## Ixodes ricinus A0A0K8RBF2 40S ribosomal protein S20

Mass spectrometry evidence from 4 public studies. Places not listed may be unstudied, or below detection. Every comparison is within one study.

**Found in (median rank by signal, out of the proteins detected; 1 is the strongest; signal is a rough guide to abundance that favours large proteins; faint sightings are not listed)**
  midgut | no. 130 of 820 (3 studies, 100 to 170)
  hemocytes | no. 130 of 220 (1 study)

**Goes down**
  midgut of Ixodes ricinus nymphs; fully fed vs unfed: 2.5-fold (n=3)